**def4 (Peptide deformylase 4) in Streptomyces coelicolor [Q9K4A0]**

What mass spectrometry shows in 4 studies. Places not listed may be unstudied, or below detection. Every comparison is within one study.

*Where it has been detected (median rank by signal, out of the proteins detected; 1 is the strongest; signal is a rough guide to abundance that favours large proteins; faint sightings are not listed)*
* cultured cells: #880 of 1800 (4 studies, 370 to 1300)

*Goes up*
* M1152 vs M145 at 33 h after inoculation — mycelium of Streptomyces coelicolor M1152 from batch fermentations vs mycelium of Streptomyces coelicolor M145 from batch fermentations — 1.7× (n=3)

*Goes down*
* strain 2H1A vs wild type — Streptomyces coelicolor colonies grown on SFM agar — 2.1× (n=3)
* strain 2H1I vs wild type — Streptomyces coelicolor colonies grown on SFM agar — 5× (n=3)
* strain 8H1B vs wild type — Streptomyces coelicolor colonies grown on SFM agar — 2.8× (n=3)
* strain 9H1A vs wild type — Streptomyces coelicolor colonies grown on SFM agar — 4.6× (n=3)
* strain 9H1B vs wild type — Streptomyces coelicolor colonies grown on SFM agar — 3.2× (n=3)